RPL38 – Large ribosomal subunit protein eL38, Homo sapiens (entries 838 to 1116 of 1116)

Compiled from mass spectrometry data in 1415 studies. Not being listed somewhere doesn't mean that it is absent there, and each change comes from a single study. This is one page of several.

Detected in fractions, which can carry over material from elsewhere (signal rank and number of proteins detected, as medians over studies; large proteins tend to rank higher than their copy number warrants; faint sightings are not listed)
• K562 cells, mitochondria insoluble fraction; rank 240 of 2700 (1 study)
• L363 cells, cell surface; rank 260 of 3000 (1 study)
• KOPN-8 cells, cell surface; rank 220 of 2100 (1 study)
• U2OS cells, nucleus; rank 230 of 2300 (2 studies, 140 to 320)
• IMR-90 cells, soluble fraction; rank 410 of 7100 (1 study)
• Kelly cells, plasma membrane; rank 290 of 3400 (1 study)
• HEK293 cells, extracellular vesicles; rank 140 of 770 (1 study)
• MIA PaCa-2 cells, cell surface; rank 190 of 1300 (1 study)
• RT4 cells, amyloid fraction; rank 180 of 1300 (1 study)
• brain microvascular endothelial cells, extracellular vesicles; rank 280 of 2900 (1 study)
• BV-173 cells, cell surface; rank 270 of 2500 (1 study)
• AC16 cells, extracellular vesicles; rank 240 of 2000 (1 study)
• HEK293 cells, cytosol; rank 320 of 3500 (1 study)
• HEK293 cells, nucleoplasm; rank 340 of 3700 (2 studies, 220 to 450)
• 16HBE14o- cells, microvesicles; rank 360 of 3800 (1 study)
• SK-N-AS cells, plasma membrane; rank 390 of 4400 (1 study)
• NGP cells, plasma membrane; rank 440 of 5500 (1 study)
• PANC-1 cells, cell surface; rank 230 of 1400 (1 study)
• RS4;11 cells, cell surface; rank 320 of 2600 (1 study)
• RPMI 8226 cells, cell surface; rank 330 of 2900 (2 studies, 230 to 440)
• SEM cells, cell surface; rank 300 of 2400 (1 study)
• HD-MB03 cells, nucleus; rank 310 of 2200 (1 study)
• BEAS-2B cells, nucleus; rank 400 of 3600 (1 study)
• SH-SY5Y cells, plasma membrane; rank 450 of 4600 (1 study)
• foreskin fibroblasts, cytoplasm; rank 540 of 5900 (1 study)
• pancreatic cancer cell lines, cell surface; rank 420 of 3600 (1 study)
• NLF cells, plasma membrane; rank 470 of 4300 (1 study)
• IMR-5 cells, plasma membrane; rank 480 of 4500 (1 study)
• monocyte-derived macrophages, cell surface; rank 220 of 890 (1 study)
• HCT116 cells, mitochondria; rank 380 of 2700 (1 study)
• NCCIT cells, membranes; rank 430 of 3400 (1 study)
• foreskin fibroblasts, nucleus; rank 490 of 4500 (1 study)
• HEK293 cells, mitochondria; rank 550 of 5600 (4 studies, 120 to 660)
• NB-EBC1 cells, plasma membrane; rank 540 of 5000 (1 study)
• 16HBE14o- cells, microvesicles (Homo sapiens with Mycobacteroides abscessus); rank 520 of 4500 (1 study)
• HAP1 cells, nucleus; rank 380 of 2400 (1 study)
• rhabdomyosarcoma cells, membranes; rank 530 of 4500 (1 study)
• MCF7 cells, extracellular vesicles; rank 410 of 2600 (1 study)
• HCT116 cells, cytoplasm; rank 460 of 3200 (1 study)
• A549 cells, early endosomes (Homo sapiens with Influenza A virus); rank 710 of 7400 (1 study)
• neuroblastoma xenograft, plasma membrane; rank 560 of 4300 (1 study)
• apoptotic bodies, extracellular vesicles; rank 410 of 2200 (1 study)
• SK-OV-3 cells, extracellular vesicles; rank 300 of 1200 (1 study)
• engineered vascular tissue, soluble extract; rank 790 of 8100 (1 study)
• ascites, extracellular vesicles; rank 480 of 2900 (1 study)
• U2OS cells, chromatin; rank 550 of 3600 (2 studies, 420 to 680)
• SUP-B15 cells, cell surface; rank 450 of 2300 (1 study)
• BJ fibroblasts, protein aggregates; rank 360 of 1500 (1 study)
• TOM-1 cells, cell surface; rank 450 of 2300 (1 study)
• KG-1a cells, SMA-resistant membranes; rank 490 of 2700 (1 study)
• substantia nigra, neuromelanin granules; rank 400 of 1800 (1 study)
• vascular smooth muscle cells, extracellular vesicles; rank 600 of 3900 (1 study)
• HEK293 cells, chromatin; rank 640 of 4500 (1 study)
• REH cells, cell surface; rank 470 of 2300 (1 study)
• KE-37 cells, centrosomes; rank 560 of 3000 (1 study)
• Jurkat cells, SMA-resistant membranes; rank 400 of 1500 (1 study)
• N/TERT keratinocytes, cell surface; rank 570 of 2800 (1 study)
• pancreatic stellate cells, cell surface; rank 460 of 1800 (1 study)
• breast fibroblasts, extracellular vesicles; rank 470 of 1900 (1 study)
• KM12L4a cells, culture medium; rank 580 of 2700 (1 study)
• SHEP21N cells, membranes; rank 640 of 3200 (1 study)
• K562 cells, mitochondria soluble fraction; rank 540 of 2200 (1 study)
• SW480 cells, culture medium; rank 840 of 5100 (1 study)
• H1299 cells, nuclear inclusions; rank 690 of 3300 (1 study)
• A549 cells, late endosomes (Homo sapiens with Influenza A virus); rank 1000 of 7200 (1 study)
• NBL-S cells, plasma membrane; rank 840 of 4800 (1 study)
• HCT116 cells, nucleus; rank 700 of 3100 (2 studies, 600 to 800)
• MIA PaCa-2 cells, membranes; rank 630 of 2300 (1 study)
• iPSC-derived astrocytes, extracellular vesicles (Homo sapiens with JC polyomavirus); rank 800 of 3600 (1 study)
• K562 cells, NP-40-soluble fraction; rank 990 of 5400 (1 study)
• Jurkat cells, extracellular vesicles; rank 870 of 4100 (2 studies, 790 to 960)
• U2OS cells, mitochondrial membranes; rank 830 of 3600 (1 study)
• HEK293T cells, microsomes; rank 1000 of 5600 (1 study)
• liver, microsomes; rank 860 of 3800 (1 study)
• myoblasts, membranes; rank 770 of 3000 (1 study)
• induced pluripotent stem cells, mitochondria-enriched membranes; rank 810 of 3300 (1 study)
• fetal cortex cerebroids, soluble ECM fraction; rank 750 of 2800 (1 study)
• T128 cells, cell surface; rank 750 of 2800 (1 study)
• RPE1 cells, chromatin; rank 970 of 4600 (1 study)
• MRC-5 cells, membranes; rank 760 of 2800 (1 study)
• Expi293F cells, extracellular vesicles; rank 840 of 2900 (1 study)
• HEK293 cells, soluble fraction; rank 1000 of 4300 (1 study)
• kidney organoids, extracellular matrix; rank 950 of 3500 (1 study)
• fibroblasts, organelles; rank 1300 of 6700 (1 study)
• U2OS cells, mitochondria-enriched membranes; rank 1000 of 3900 (1 study)
• iPSC-derived astrocytes, extracellular vesicles; rank 1000 of 3600 (1 study)
• fibroblasts, organelles (Homo sapiens with Murine respirovirus); rank 1400 of 6700 (1 study)
• PC-3 cells, membranes; rank 1200 of 4600 (1 study)
• naive pluripotent stem cells, chromatin; rank 1400 of 5600 (1 study)
• LAPC-4 cells, extracellular vesicles; rank 1600 of 5600 (1 study)
• angular gyrus, sarkosyl-insoluble fraction; rank 2200 of 7500 (1 study)

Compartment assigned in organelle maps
• ribosome; Flp-In 293 cells, U2OS cells, SGBS adipocytes, THP-1 cells, iNeurons, CFBE41o- cells

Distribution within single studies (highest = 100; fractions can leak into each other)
• hepatocytes 100, hepatic stellate cells 57, liver sinusoidal endothelial cells 46, Kupffer cells 13
• SD-1 cells 100, OCI-AML5 cells 77, HEL92.1.7 cells 69, KG-1a cells 62, down to OCI-AML3 cells 22
• SU.86.86 cells 100, KYSE-270 cells 53, COR-L24 cells 41, TT cells 38
• MKN cells 100, NUGC cells 50, HFE cells 32
• stromal vascular fraction 100, white adipose tissue 79, adipocytes 38
• HepG2 cells 100, PLC/PRF/5 cells 97, SNU-182 cells 95, HuH-6 cells 93, down to SNU-387 cells 46
• pancreatic cancer cell lines culture medium 100, colorectal cancer cell lines culture medium 82, lung cancer cell lines culture medium 75, cancer-associated fibroblasts culture medium 36
• AsPC-1 cells 100, HPAC cells 49, MIA PaCa-2 cells 41, SW1990 cells 29, down to PANC-1 cells 22
• HepG2 cells 100, PLC/PRF/5 cells 97, SNU-182 cells 95, Huh-6 cells 93, down to SNU-387 cells 46
• pancreatic stellate cells 100, PANC-1 and stellate cell co-culture 29, PANC-1 cells 26
• pancreatic stellate cells 100, PANC-1 cells 52, PANC-1 and stellate cell co-culture 49
• bone marrow reticulocytes 100, reticulocytes 25

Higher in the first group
• migrasomes purified from human 786-O renal carcinoma cells; ITM2B knockdown vs control: 1.9× (n=3)
• human A375 melanoma cells; CR-1-31-B (10 nM, 36 h) vs DMSO: 2.5× (n=4)
• human acute myeloid leukaemia cells; TGS1 knockdown vs control shRNA: 4× (n=3)
• primary B cells isolated from human peripheral blood and cultured; EBV infection (4 days) vs uninfected: 1.5× (n=3)
• primary B cells isolated from human peripheral blood and cultured; EBV infection (7 days) vs uninfected: 1.4× (n=3)
• primary B cells isolated from human peripheral blood and cultured; EBV infection (14 days) vs uninfected: 1.4× (n=3)
• purified blood neutrophil granulocytes from humans; chronic granulomatous disease vs healthy: 1.6× (n=5)
• human bone marrow reticulocytes vs human circulating reticulocytes isolated from peripheral blood; bone marrow (immature) reticulocytes vs circulating reticulocytes: 3.7× (n=4)
• surgically resected breast tissue from patients with triple-negative breast cancer; triple-negative breast tumor vs matched adjacent non-tumor tissue: 1.7× (n=9)
• colon tissue from colorectal cancer patients; colorectal cancer tumor vs adjacent normal tissue: 1.6× (n=45)
• human HCCLM3 hepatocellular carcinoma cells; TGFB1 (10 ng/mL, 48 h) vs untreated: 3.9× (n=3)
• human HT-29 colorectal adenocarcinoma cells; 50 µM mitragynine (24 h) vs DMSO vehicle: 1.7× (n=5)
• day-12 induced neurons derived from human H9 embryonic stem cells; ATG12 knockout vs wild type: 1.5× (n=3)
• small extracellular vesicles from the supernatant of human iPSC-derived astrocytes; JC polyomavirus infection (day 14) vs mock infection: 1.5× (n=4)
• small extracellular vesicles from the supernatant of human iPSC-derived astrocytes; JC polyomavirus infection (day 28) vs mock infection: 1.7× (n=4)
• small extracellular vesicles from the supernatant of human iPSC-derived astrocytes; TNFα and IL-1β stimulation (14 days) vs unstimulated: 1.8× (n=5)
• lysosomes isolated by Lyso-IP from human K562 CRISPRi cells (total lysosomal extract); ATP6V1E1 knockdown vs non-targeting control: 1.6× (n=3)
• RNA-crosslinked protein interphase (OOPS) from human KU812 cells; RUNX1 depletion vs control: 1.7× (n=3)
• fresh-frozen tumour tissue from patients with liver or bile duct cancers; hepatocellular carcinoma vs intrahepatic cholangiocarcinoma on normal liver: 3.2× (n=6)
• mitochondria isolated from human MCF-7 cells; hypoxia (1% O2) vs normoxia: 2.2×
• WHO grade I meningioma tumour tissue from patients; formalin-fixed paraffin-embedded vs fresh frozen preservation: 3.8× (n=8)
• single human PC3 prostate cancer cells; cisplatin-induced drug-resistant cells vs parental: 2.8× (n=72)
• human induced pluripotent stem cell-derived retinal pigment epithelium monolayers; 48 h after enzymatic dissociation vs undissociated monolayer: 1.5× (n=3)
• human SH-SY5Y neuroblastoma cells infected with Trypanosoma cruzi; ST8Sia2 siRNA silencing vs transfection reagent alone, both infected with T. cruzi: 2× (n=3)
• full-thickness skin biopsies from leg wounds of healthy older adults; 7 days after wounding vs 1 day after wounding: 1.4× (n=14)
• in vitro stimulated primary human T cells; chronic vs acute stimulation at day 6: 1.6× (n=3)
• post-mortem middle temporal lobe grey matter from human donors; early-onset Alzheimer's disease vs age-matched cognitively unimpaired younger controls: 1.5× (n=11)
• culture supernatant of human THP-1 cells; TNF plus cycloheximide (24 h) vs before treatment: quantified only in 24 h (n=4)
• human U937 promonocytic cells; prostratin vs untreated: 1.5× (n=3)

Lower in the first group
• human ASC/TERT1 adipose-derived mesenchymal stem cells carrying an empty vector; osteogenic induction for 14 days vs growth medium (day 0), mock control cells: 2.7× (n=3)
• sorted CD14++CD16- classical blood monocytes of adults; ARDS vs healthy control: 3.9× (n=4)
• brain organoids derived from human induced pluripotent stem cells; prototypic OROV BeAn infection vs mock: 2.2× (n=3)
• chronically stimulated human primary CD8+ T cells expanded in culture; TWS119 (7 µmol/L) vs DMSO: 2.2× (n=3)
• human cerebral organoids derived from stem cells; day 25 vs day 0 of differentiation: 1.5× (n=4)
• human cerebral organoids derived from stem cells; day 43 vs day 0 of differentiation: 1.7× (n=4)
• human cerebral organoids derived from stem cells; day 70 vs day 0 of differentiation: 1.9× (n=4)
• human cerebral organoids derived from stem cells; day 120 vs day 0 of differentiation: 1.8× (n=4)
• cortical neurons differentiated from human induced pluripotent stem cells vs neural progenitor cells differentiated from human induced pluripotent stem cells; neurons vs neural progenitor cells: 1.7× (n=6)
• 10-week cortical organoids differentiated from human induced pluripotent stem cells vs human induced pluripotent stem cells (UCLiOO017-A-1 line); cortical organoids (IDMA medium) vs undifferentiated iPSCs: 2.9× (n=3)
• 10-week cortical organoids differentiated from human induced pluripotent stem cells vs human induced pluripotent stem cells (UCLiOO017-A-1 line); cortical organoids (BrainPhys medium) vs undifferentiated iPSCs: 2.1× (n=3)
• cultured human cells; FBL knockdown vs scrambled control, 96 h: 1.4× (n=3)
• human Daoy medulloblastoma cells; LIN28B siRNA vs non-targeting control siRNA: 1.6× (n=3)
• human neural stem cells differentiated in culture for 14 days vs human neural stem cells in culture; 14 days of differentiation (PBS) vs undifferentiated: 1.8× (n=3)
• human neocortex-derived neuroepithelial stem cell cultures; 30 days of differentiation vs undifferentiated stem cells: 2.3× (n=3)
• human neocortex-derived neuroepithelial stem cell cultures; 60 days of differentiation vs undifferentiated stem cells: 3.6× (n=3)
• human neocortex-derived neuroepithelial stem cell cultures; 90 days of differentiation vs undifferentiated stem cells: 2.6× (n=3)
• human neocortex-derived neuroepithelial stem cell cultures; 120 days of differentiation vs undifferentiated stem cells: 1.6× (n=2)
• embryoid bodies differentiated from human H9 embryonic stem cells vs human H9 embryonic stem cells; embryoid body differentiation vs undifferentiated stem cells: 1.3× (n=3)
• embryoid bodies differentiated from human HS980 embryonic stem cells vs human HS980 embryonic stem cells; embryoid body differentiation vs undifferentiated stem cells: 1.3× (n=3)
• microdissected parenchymal regions of pancreas from pancreatic ductal adenocarcinoma patients; neoplastic parenchyma vs histologically healthy acinar parenchyma: 2.7× (n=9)
• human HCT116 colorectal cancer cells; CSC-enriched spheroids in serum-free 3D culture vs adherent parental cells in serum-containing medium: 4.1× (n=3)
• crude chromatin fraction of human HEK293 cells; heat shock vs control: 1.9× (n=3)
• human HEK293T cells; chronic heat stress 39 °C for 4 days vs 37 °C, wild type: 1.5× (n=3)
• human HEK293T cells; chronic heat stress 39 °C for 4 days vs 37 °C, Hsp90α knockout: 1.6× (n=3)
• CD34-positive hematopoietic stem cells from mobilized peripheral blood of healthy donors, expanded in vitro; 14 days on 3D PDMS scaffolds vs day 0: 1.7× (n=4)
• differentiated human HepaRG hepatocyte-like cells; middle-dose deoxynivalenol vs DMSO vehicle: 1.9× (n=4)
• differentiated human HepaRG hepatocyte-like cells; high-dose deoxynivalenol vs DMSO vehicle: 2.2× (n=4)
• human HMC3 microglial cells; Torin2 (24 h) vs DMSO: 1.9× (n=3)
• human imBMEP-A immortalized bone marrow erythroid progenitor cells; day 7 vs day 0 of differentiation: 1.8× (n=8)
• proliferative early-passage human IMR90 lung fibroblasts; Inflachromene (5 days) vs untreated: 2.7× (n=3)
• induced hepatocytes differentiated from human iPSCs in culture vs human induced pluripotent stem cells; induced hepatocytes vs iPSCs, both control: 3.1× (n=5)
• human hiPSC-derived Ngn2-induced neurons vs human hiPSCs; Ngn2-induced neurons (18 days) vs hiPSCs: 3.1× (n=2)
• H9 human embryonic stem cells differentiating into induced neurons by NGN2 induction; day 1 vs day 0 of neuronal differentiation: 1.4× (n=2)
• H9 human embryonic stem cells differentiating into induced neurons by NGN2 induction; day 2 vs day 0 of neuronal differentiation: 1.9× (n=2)
• H9 human embryonic stem cells differentiating into induced neurons by NGN2 induction; day 4 vs day 0 of neuronal differentiation: 2.4× (n=2)
• H9 human embryonic stem cells differentiating into induced neurons by NGN2 induction; day 6 vs day 0 of neuronal differentiation: 2× (n=2); this study has 3 more such comparisons
• human iPSC-derived NGN2-induced glial-free excitatory neurons (igNeurons) differentiated from iPSCs; 9 days of differentiation vs undifferentiated iPSCs: 3.3× (n=3)
• human iPSC-derived NGN2-induced glial-free excitatory neurons (igNeurons) differentiated from iPSCs; day 40 neurons vs undifferentiated iPSCs: 4× (n=3)
• human iPSC-derived cells carrying doxycycline-inducible NGN2, cultured feeder-free; day 7 of neuronal induction vs undifferentiated iPSCs: 2.2× (n=3)
• human iPSC-derived cells carrying doxycycline-inducible NGN2, cultured feeder-free; day 14 of neuronal induction vs undifferentiated iPSCs: 2.3× (n=3)
• human induced pluripotent stem cells differentiated into keratinocytes in culture; day 17 of differentiation vs day 0: 1.9× (n=5)
• human KOLF2.1J iPSCs differentiated into neurons in culture; day 7 of neuronal differentiation vs undifferentiated iPSCs: 1.7× (n=5)
• human KOLF2.1J iPSCs differentiated into neurons in culture; day 10 of neuronal differentiation vs undifferentiated iPSCs: 1.8× (n=5)
• human KOLF2.1J iPSCs differentiated into neurons in culture; day 14 of neuronal differentiation vs undifferentiated iPSCs: 2.5× (n=5)
• human KOLF2.1J iPSCs differentiated into neurons in culture; day 21 of neuronal differentiation vs undifferentiated iPSCs: 2.2× (n=5)
• human NGN3-inducible iPSC-derived neurons (NGN3m line) differentiated in culture; day 5 vs day 0 of doxycycline-induced NGN3 differentiation: 2.4× (n=3)
• human NGN3-inducible iPSC-derived neurons (NGN3m line) differentiated in culture; day 5 vs day 3 of doxycycline-induced NGN3 differentiation: 1.7× (n=3)
• human Ff-I01 iPSCs differentiated into hepatocyte-like cells in 2D culture; day 7 of differentiation vs day 0 iPSCs: 1.5× (n=3)
• human Ff-I01 iPSCs differentiated into hepatocyte-like cells in 2D culture; day 9 of differentiation vs day 0 iPSCs: 1.9× (n=3)
• human Ff-I01 iPSCs differentiated into hepatocyte-like cells in 2D culture; day 11 of differentiation vs day 0 iPSCs: 2.1× (n=3)
• human Ff-I01 iPSCs differentiated into hepatocyte-like cells in 2D culture; day 13 of differentiation vs day 0 iPSCs: 2.4× (n=3); this study has 2 more such comparisons
• immortalized human KM155C25 skeletal muscle satellite cells; differentiation day 1 (24 h) vs proliferating myoblasts (day -1): 1.6× (n=3)
• immortalized human KM155C25 skeletal muscle satellite cells; differentiation day 2 (48 h) vs proliferating myoblasts (day -1): 1.5× (n=3)
• immortalized human KM155C25 skeletal muscle satellite cells; differentiation day 3 (72 h) vs proliferating myoblasts (day -1): 2× (n=3)
• immortalized human KM155C25 skeletal muscle satellite cells; differentiation day 4 (96 h) vs proliferating myoblasts (day -1): 2.6× (n=3)
• human LUHMES cells differentiated towards neurons in culture; day 15 of differentiation vs day 0, wild type: 2.3× (n=3)
• human MDA-MB-231 breast cancer cells; palbociclib (7 days) vs DMSO, in serum-containing medium: 1.6× (n=2)
• human MDA-MB-231 breast cancer cells; palbociclib (7 days) vs DMSO, serum-free medium for the last 24 h: 1.3× (n=3)
• human OVCAR-8 ovarian cancer cells; ATG9A knockout vs sgGAL4 control: 2× (n=3)
• formalin-fixed paraffin-embedded pancreas tissue from people; acinar cell carcinoma vs normal: 1.8× (n=9)
• formalin-fixed paraffin-embedded pancreas tissue from people; pancreatic ductal adenocarcinoma vs normal: 2.4× (n=9)
• human PaTu-8902 pancreatic cancer cells; 5 uM brequinar (24 h) vs DMSO: 1.4× (n=3)
• human PaTu-8902 pancreatic cancer cells; 500 nM brequinar (7 days) vs DMSO: 1.9× (n=3)
• human PaTu-8902 pancreatic cancer cells; 5 uM brequinar (7 days) vs DMSO: 3× (n=3)
• human PaTu-8988T pancreatic cancer cells; 5 uM brequinar (24 h) vs DMSO: 1.5× (n=3)
• human ReNcell neural stem cells differentiated into neurons; day 8 vs day 0 of neuronal induction, 2D culture: 1.5× (n=2)
• human ReNcell neural stem cells differentiated into neurons; day 18 vs day 0 of neuronal induction, 2D culture: 1.4× (n=2)
• human SH-SY5Y neuroblastoma cells; differentiated vs undifferentiated, wild type: 1.6× (n=3)
• human SH-SY5Y neuroblastoma cells; retinoic acid in 10% FBS for 6 days vs undifferentiated: 2× (n=3)
• human SH-SY5Y neuroblastoma cells; retinoic acid then retinoic acid plus TPA in 10% FBS for 6 days vs undifferentiated: 2.6× (n=3)
• human SH-SY5Y neuroblastoma cells; retinoic acid in 3% FBS for 6 days vs undifferentiated: 2.2× (n=3)
• human SH-SY5Y neuroblastoma cells; retinoic acid then retinoic acid plus TPA in 3% FBS for 6 days vs undifferentiated: 2× (n=3)
• sonicate fluid from arthroplasty components removed at revision surgery from people; periprosthetic joint infection vs non-infectious arthroplasty failure: 2.1× (n=24)
• human SW620 colorectal cancer cells; oxaliplatin vs untreated, both with scramble siRNA: 3.9× (n=3)
• human SW620 colorectal cancer cells; oxaliplatin vs untreated, both with OGT knockdown: 3.6× (n=3)
• human U251 glioblastoma cells under continuous temozolomide treatment; temozolomide for 6 days vs untreated: 2.3× (n=5)
• human U251 glioblastoma cells under continuous temozolomide treatment; temozolomide for 10 days vs untreated: 2.3× (n=5)
• human U251 glioblastoma cells under continuous temozolomide treatment; temozolomide for 13 days vs untreated: 1.6× (n=5)
• tissue-engineered human veins; reconditioning with whole blood vs decellularized: 2× (n=15)

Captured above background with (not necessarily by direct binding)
• PhastID proximity-labeling streptavidin pull-downs from human A549 cells; KRAS G12D PhastID pull-down vs no-bait control: 4.4× (n=3)
• PhastID proximity-labeling streptavidin pull-downs from human A549 cells; KRAS G12V PhastID pull-down vs no-bait control: 7.5× (n=3)
• Sid-bait resin pull-downs from human cultured cells; Sid bait pull-down vs resin without bait, untreated cells: 14× (n=3)
• Sid-bait resin pull-downs from human cultured cells; Sid bait pull-down vs resin without bait, monensin-treated cells: 5.6× (n=3)
• anti-FLAG pull-downs from human cultured cells; FLAG-DICER pull-down vs empty vector pull-down, both with control siRNA: quantified only in DICER siCTRL (n=3)
• streptavidin pull-downs from human cultured cells expressing BirA*-Flag fusions; PHB2-BirA*-Flag pull-down vs BirA*-Flag alone: 5.8× (n=3)
• anti-DDX5 immunoprecipitates from human HCT116 cells; DDX5 IP vs IgG IP, mock-infected: quantified only in Mock DDX5 (n=2)
• anti-DDX5 immunoprecipitates from human HCT116 cells; DDX5 IP vs IgG IP, SINV-infected: quantified only in SINV DDX5 (n=3)
• anti-FLAG pull-downs from human Flp-In T-REx HEK293 cells inducibly expressing V5-FLAG-tagged GCase or empty vector; wild-type GCase pull-down vs empty vector control: 4.6× (n=2)
• anti-FLAG pull-downs from human Flp-In T-REx HEK293 cells inducibly expressing V5-FLAG-tagged GCase or empty vector; E326K GCase pull-down vs empty vector control: 4.4× (n=2)
• anti-FLAG pull-downs from human Flp-In T-REx HEK293 cells inducibly expressing V5-FLAG-tagged GCase or empty vector; L444P GCase pull-down vs empty vector control: 4.2× (n=2)
• Strep-Tactin pull-downs of SH-tagged bait proteins from tetracycline-induced human T-REx HEK293 Flp-In cells; YAP1 pull-down vs GFP alone pull-down: 6.2× (n=3)
• immunoprecipitates from human HEK293 cells expressing mouse FAME; FAME immunoprecipitation vs negative control immunoprecipitation: 2.6× (n=6)
• streptavidin pull-downs of probe-labeled proteins from HEK293 cell lysate; 10 µM P4:30 probe vs DMSO without probe: 4.2× (n=4, technical repeats)
• streptavidin pull-downs of APEX-ABCC4 proximity labeling in ABCC4-knockout HEK293 cells; APEX-ABCC4 vs knockout cells without APEX construct, DMSO-treated: quantified only in ABCC4 DMSO (n=2)
• streptavidin pull-downs of miniTurbo proximity labelling in human Flp-In T-REx 293 cells; LYN-miniTurbo pull-down vs GFP-miniTurbo, both DMSO: 4.5× (n=3)
• acyl-biotin exchange streptavidin pull-downs from human HEK293 cells; hydroxylamine-treated (S-palmitoylated protein enrichment) vs no hydroxylamine control: 6.7× (n=4)
• Halo-tag affinity purifications from transiently transfected human 293T cells; Halo-SAP25 1-200 pull-down vs Halo alone: quantified only in SAP25 1-200 (n=2)
• Halo-tag affinity purifications from transiently transfected human 293T cells; Halo-SAP25 LL149-150AA pull-down vs Halo alone: quantified only in SAP25 LL149-150AA (n=3)
• streptavidin pull-downs from human HEK293T cells transiently expressing BirA* fusion proteins; BirA*-LSD1 pull-down vs BirA*-NLS: 5.8× (n=3)
• streptavidin pull-downs from human HEK293T cells transiently expressing BirA* fusion proteins; HDAC1-BirA* pull-down vs BirA*-NLS: 5.1× (n=3)
• streptavidin pull-downs from human HEK293T cells transiently expressing BirA* fusion proteins; BirA*-CoREST1 pull-down vs BirA*-NLS: 2.5× (n=3)
• streptavidin pull-downs from human HEK293T cells transiently expressing BirA* fusion proteins; BirA*-PHF21A pull-down vs BirA*-NLS: 5.3× (n=3)
• immunoprecipitates from Dicer-knockout HEK293T cells stably expressing FLAG-HA-tagged human DICER; anti-HA DICER IP vs anti-MYC control IP, both mock-infected: quantified only in DICER IP mock (n=3, technical repeats)
• StrepII pull-downs from human HEK293T cells; StrepII-GIGYF2 pull-down vs mock transfection beads: 13× (n=3)
• StrepII pull-downs from human HEK293T cells; StrepII-GIGYF2 pull-down with RNase A vs mock transfection beads: 6.2× (n=3)
• Strep-Tactin XT pull-downs from human HEK293T cell lysate; E6AP-Ub conjugate pull-down vs empty beads: 3.7× (n=3)
• Strep-Tactin XT pull-downs from human HEK293T cell lysate; E6AP-Ub conjugate pull-down vs ubiquitin bait pull-down: 3.1× (n=3)
• anti-FLAG pull-downs from human HEK293T cells; RPL19-9xFLAG pull-down vs parental HEK293T pull-down: 5× (n=4)
• anti-FLAG pull-downs from human HEK293T cells; RPL28-9xFLAG pull-down vs parental HEK293T pull-down: 4.4× (n=4)
• anti-FLAG pull-downs from human HEK293T cells; RPS18-9xFLAG pull-down vs parental HEK293T pull-down: 2.2× (n=4)
• anti-AATF immunoprecipitates from human KMS-27 multiple myeloma cells vs anti-IgG immunoprecipitates from human KMS-27 multiple myeloma cells; AATF pull-down vs normal IgG control: quantified only in AATF IP (n=4)
• anti-FLAG pull-downs from human LS174T colon epithelial cells; IRE1β-FLAG pull-down vs control without transgene: 2.6× (n=3)
• anti-galectin-9 immunoprecipitates from human monocyte-derived dendritic cells vs anti-IgG isotype control immunoprecipitates from human monocyte-derived dendritic cells; galectin-9 IP vs isotype IgG IP: 2.9× (n=3)
• streptavidin pull-downs of biotinylated proteins from human MRC-5/hTERT lung fibroblasts expressing TurboID fusions; STAT1-TurboID vs TurboID-GFP, no IFN-α2: 2.6× (n=3)
• streptavidin pull-downs of biotinylated proteins from human MRC-5/hTERT lung fibroblasts expressing TurboID fusions; STAT1-TurboID vs TurboID-GFP, both with IFN-α2 for 20 min: 2.1× (n=3)
• streptavidin pull-downs of biotinylated proteins from human MRC-5/hTERT lung fibroblasts expressing TurboID fusions; STAT1-TurboID vs TurboID-GFP, both with IFN-α2 for 120 min: 2.9× (n=3)
• RNA pull-downs from differentiated primary human skeletal muscle myotubes; TMEM9B-AS1 RNA pull-down vs negative control RNA pull-down: 4.4× (n=3)
• RIME pull-downs from human OCI-Ly7 lymphoma cells; anti-BCOR pull-down vs rabbit IgG, DMSO-treated cells: 2× (n=4)
• streptavidin pull-downs from patient-derived glioblastoma culture U3017MG; surface-biotinylated capture vs control capture, hypoxia: 12× (n=3)
• streptavidin pull-downs from patient-derived glioblastoma culture U3017MG; endocytosed biotinylated capture vs control capture, hypoxia: 11× (n=3)
• anti-HA pull-downs from human SH-SY5Y cells stably expressing HA-FLAG-tagged proteins; HA-FLAG-CCNF pull-down vs HA-FLAG-TBC1D7 pull-down: 11× (n=3)
• streptavidin pull-downs from human U87MG glioma cells; surface-biotinylated capture vs control capture, hypoxia: 6.2× (n=3)
• streptavidin pull-downs from human U87MG glioma cells; endocytosed biotinylated capture vs control capture, hypoxia: 5× (n=3)
• anti-ARID1A co-immunoprecipitations from human UROtsa urothelial cells; ARID1A antibody pull-down vs IgG control: 3.2× (n=3)

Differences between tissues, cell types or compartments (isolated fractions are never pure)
• Homo sapiens; primary adipocytes vs stromal vascular fraction: 2.3× lower (n=7)
• Homo sapiens CD4+ T cells; nucleus vs cytosol, resting cells: 1.7× higher (n=3)
• cortical brain tissue of healthy adult humans; isolated cerebral vessels vs bulk cortical tissue: 8.5× higher (n=4)
• Homo sapiens cultured cells; nucleus vs cytoplasm in mock-infected cells: 1.8× higher (n=4)
• Homo sapiens; fibroblasts vs embryonic stem cells: 5× lower (n=3)
• Homo sapiens plasma membrane; HBMEC/ciB vs hCMEC/D3 plasma membrane: 1.6× lower (n=3)
• Homo sapiens HEK293F cells; nuclear fraction vs cytoplasmic fraction: 1.7× lower (n=4)
• human HEK293T cells expressing cleavable epitope-tagged SEC61b; microsomes vs cell lysate: 1.8× higher (n=3)
• Homo sapiens; Huh-7 Lunet hepatoma cells vs HEK293 cells: 1.6× lower (n=4)
• extracellular vesicles from conditioned medium of human Jurkat cells; 30,000 g pellet vs 10,000 g pellet: 1.8× lower (n=3)
• extracellular vesicles from conditioned medium of human Jurkat cells; 100,000 g pellet vs 10,000 g pellet: 3.2× lower (n=3)
• Homo sapiens; liver sinusoidal endothelial cells vs hepatocytes: 1.8× lower (n=3)
• Homo sapiens; low-density vs normal-density neutrophils, both from G-CSF-treated donors: 2.2× higher (n=6)
• Homo sapiens; low-density vs normal-density neutrophils, both after surgery: 4× higher (n=4)
• Homo sapiens; islets vs exocrine tissue, non-pregnant: 3× lower (n=6)
• Homo sapiens; PC3 vs 22RV1 cells, both vehicle controls in full medium: 2.4× lower (n=2)
• Homo sapiens; subacromial bursa vs supraspinatus tendon: 2× lower (n=7)
• human SW480 colorectal cancer cells; small extracellular vesicles vs cell lysate: 2.9× lower (n=3)
• human SW620 colorectal cancer cells; large extracellular vesicles vs cell lysate: 3.3× lower (n=3)
• Homo sapiens trophectoderm stem cells; extracellular vesicles vs whole cell lysate: 1.8× higher (n=6)

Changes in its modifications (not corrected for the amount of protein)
• K9 ubiquitination (GlyGly on lysine) (P63173): human HepG2 cells stably transduced with lentivirus; serpinc1 overexpression vs control lentivirus: 2.3× lower (n=3)